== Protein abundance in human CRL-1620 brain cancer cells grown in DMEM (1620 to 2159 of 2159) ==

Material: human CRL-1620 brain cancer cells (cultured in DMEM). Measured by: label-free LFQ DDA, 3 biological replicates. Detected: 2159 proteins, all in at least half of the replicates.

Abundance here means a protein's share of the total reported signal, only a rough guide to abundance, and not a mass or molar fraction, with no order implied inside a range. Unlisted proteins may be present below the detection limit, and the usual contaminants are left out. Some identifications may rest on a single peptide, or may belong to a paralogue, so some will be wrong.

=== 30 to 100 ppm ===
  ABCD3
  ACIN1
  ACP1
  ACTR10
  ADAR
  ADD2
  AGFG1
  AHNAK2
  AKR1C3
  ALDH16A1
  ALDH1B1
  ALDH3A2
  AMPD2
  ANAPC13
  AP1S1
  AP3B1
  AP3D1
  APOBEC3C
  ARHGAP17
  ARHGAP18
  ARHGEF1
  ARHGEF2
  ATG3
  ATP6V0D2
  ATP6V1C1
  ATP6V1F
  BCAM
  BCCIP
  BLOC1S2
  C11orf68
  C19orf66
  C5orf51
  C7orf50
  CAMK2D
  CBS
  CCAR1
  CCBL1
  CCDC47
  CCDC58
  CCDC90B
  CD2AP
  CD2BP2
  CDC42EP4
  CDIPT
  CDK5RAP3
  CDS2
  CELF1
  CEP170
  CFAP20
  CFAP36
  CIAPIN1
  CLN3
  COL1A2
  COL6A1
  COMMD9
  COPG2
  COX17
  CREB1
  CRELD2
  CRTAP
  CRYZ
  CTPS1
  CTSS
  CYB5R1
  CYFIP1
  DCPS
  DDX42
  DFFA
  DFNA5
  DKK3
  DLAT
  DNAJC10
  DNAJC13
  DNMBP
  DRG1
  DRG2
  DST
  DYNC1LI1
  ECM1
  EDC4
  EIF1AX
  EIF2A
  EIF2B2
  EIF4G2
  ELMO2
  ELOVL1
  ENG
  EPS15
  EPS8L2
  ERAP2
  ERBB2IP
  ERLIN1
  ETHE1
  FAM49A
  FAM98A
  FDX1L
  FIP1L1
  FLYWCH2
  FMR1
  FNBP1L
  FXN
  GALNT7
  GAPVD1
  GBF1
  GFM1
  GGCT
  GLTP
  GNA13
  GNAI3
  GNAQ
  GOLGB1
  GOLIM4
  GPD2
  GRPEL1
  GRSF1
  GSK3B
  GTF3C3
  GTPBP1
  HDAC2
  HDDC2
  HIBCH
  HP1BP3
  HSD17B11
  IDUA
  IGFBP7
  INPP1
  ISG15
  ITGA6
  IVD
  KLC1
  KPNA1
  LAMTOR1
  LIMS1
  LNPEP
  LPP
  LRRC15
  LRRC47
  LSM14A
  MAP1S
  MAP2K1
  MAPRE2
  MAPT
  MCM6
  MECP2
  MINPP1
  MOB1A
  MRPL1
  MRPL28
  MSH2
  MSH6
  MT-ND2
  MTA2
  MTSS1L
  MYO6
  NCBP1
  NDUFA12
  NDUFB4
  NEDD4
  NHLRC2
  NRD1
  NT5DC1
  NUP155
  NUP160
  NUP43
  OGT
  OSBP
  OXSM
  PAF1
  PALM
  PDCD10
  PDCL3
  PEF1
  PGM2
  PGM2L1
  PGP
  PHAX
  PHF5A
  PIN4
  PIP4K2A
  PLAA
  PLCD3
  PLCG1
  PLEKHO2
  PMPCB
  PMVK
  POLR2B
  POLR2C
  POLR2D
  PPFIBP1
  PPID
  PPP1CA
  PPP1R12A
  PPP1R18
  PPP1R2P3
  PPP2R1B
  PPP4R1
  PPT1
  PQBP1
  PROCR
  PRPS2
  PRRC2C
  PSMG4
  QDPR
  RAB13
  RAB18
  RAB21
  RAB32
  RAB34
  RAB3GAP2
  RAB5A
  RABEP1
  RAE1
  RANGAP1
  REPS1
  RETSAT
  RFC2
  RFTN1
  RHOT1
  RMDN1
  RPA3
  RPRD1A
  RPRD1B
  RPS15
  RRM1
  RRM2
  RRM2B
  RRP9
  RSF1
  S100A8
  SAE1
  SAP30BP
  SCFD1
  SCRIB
  SDF2
  SDF4
  SF3B6
  SH3GLB1
  SH3KBP1
  SHC1
  SIAE
  SLC16A3
  SLC25A22
  SLC25A4
  SLC27A1
  SLC2A1
  SLTM
  SMARCA4
  SNRNP40
  SNRNP70
  SNX2
  SON
  SPAG9
  SPG20
  SRR
  SSNA1
  SSSCA1
  STIM1
  SUN1
  SUPT6H
  SYAP1
  SYNPO
  TAP1
  TBC1D10B
  TBCE
  TBL2
  TCAF1
  TCEA1
  TCEAL3
  TERF2IP
  TIMM23B
  TIMM50
  TIPRL
  TLDC1
  TMED10
  TMX1
  TNIP1
  TOMM34
  TOMM40
  TOR1AIP1
  TOR1AIP2
  TPP2
  TRAPPC3
  TRIM47
  TRIP6
  TTC37
  TTYH3
  TUBG1
  TXNDC9
  UBA7
  UBE2G1
  UBLCP1
  UBQLN2
  UBXN7
  UQCRB
  USP11
  USP39
  USP7
  UTRN
  VKORC1L1
  VPS45
  WASF2
  WDR12
  WFS1
  XPO5
  XPO7
  XRN2
  YLPM1
  ZC3H14
  ZW10

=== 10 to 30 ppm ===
  AAMP
  AARS2
  AASS
  ABHD12
  ACADSB
  ADAM9
  AKAP1
  AMDHD2
  ANKRD13A
  ANO10
  AP3M1
  APOL2
  ARFGAP1
  ARL6IP1
  ARL6IP5
  ARMC9
  ASF1A
  ASH2L
  ATG7
  ATPAF2
  BABAM1
  BCAT2
  BRCC3
  BRI3BP
  BROX
  C15orf52
  CALB2
  CAMK2G
  CARS2
  CASP6
  CASP8
  CBFB
  CD58
  CDK5
  CDKN2AIPNL
  CEP164
  CERS6
  CHAMP1
  CHMP4A
  CHP1
  CNPY3
  COG3
  COPS2
  COPS5
  COPS7B
  CPSF7
  CRADD
  CTNNBL1
  CUL2
  DAK
  DAP3
  DARS2
  DDX3Y
  DHX30
  DIS3
  DNAAF5
  DPCD
  DSG2
  ECM29
  EDC3
  EFTUD1
  EGFR
  EHBP1L1
  EMC2
  EML2
  EXOSC1
  EXOSC8
  FADD
  FCHO2
  FIS1
  FNBP1
  GABARAPL1
  GAN
  GEMIN5
  GIGYF2
  GOLT1B
  GPX8
  GSTT2B
  GTF2E1
  GTF3C4
  HDHD1
  HGH1
  HMBS
  IAH1
  IPO11
  IRF3
  ITGB5
  JMJD6
  KLC2
  LANCL2
  LCP1
  LEO1
  LRRFIP2
  LRSAM1
  LSM6
  LTV1
  LYPLAL1
  LZTFL1
  MDP1
  MEMO1
  MICAL1
  MPRIP
  MRPL10
  MT-ND4
  MYBBP1A
  NAA10
  NAA15
  NAMPT
  NCAPD2
  NDUFS8
  NELFA
  NELFB
  NELFCD
  NGDN
  NOL11
  NOLC1
  NOSIP
  NR2C2AP
  NTMT1
  NTPCR
  NUDT16
  NUDT9
  NUP205
  NUP214
  OSGEP
  PACSIN3
  PAPSS2
  PCCB
  PDDC1
  PDE12
  PDHX
  PDXDC1
  PIGS
  PIGT
  PIGU
  PITHD1
  PLCB3
  PNMA2
  POGZ
  PPAP2C
  PPAT
  PPIC
  PPP2R5D
  PREPL
  PRKRA
  PRNP
  PRPF4
  PRPSAP2
  PTCD3
  PTK2
  PTRH2
  PUS1
  RAB8A
  RABGGTB
  RABL6
  RAC2
  RANBP6
  RBM17
  RBM27
  REEP6
  RNF14
  RRAGC
  SAAL1
  SCAMP2
  SELM
  SF3B5
  SH2D4A
  SKIV2L
  SKIV2L2
  SLC25A12
  SLC38A2
  SLFN5
  SLIRP
  SMC2
  SMCHD1
  SNW1
  SP100
  SPC24
  SSU72
  STK10
  STRN3
  STX10
  STXBP3
  SUCNR1
  SUN2
  SYMPK
  TAF15
  TBC1D2
  TBC1D5
  TCEB2
  TCERG1
  TCF25
  TEX264
  TGM2
  THTPA
  TIMM8A
  TMED5
  TMEM167A
  TMEM192
  TMLHE
  TNFAIP2
  TNPO3
  TOM1L2
  TPR
  TRIM23
  TRIM3
  TRIP12
  TRMT1
  UBQLN4
  UBR2
  UBR7
  UQCC1
  UQCRFS1
  USP15
  USP47
  VAC14
  VPS33A
  VPS4A
  WRAP53
  ZC3HAV1

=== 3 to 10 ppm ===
  ARAP1
  BOP1
  C9orf40
  EPB41L5
  FAM63A
  GAK
  HDHD2
  KTN1
  NFYB
  RRAGA
  UFL1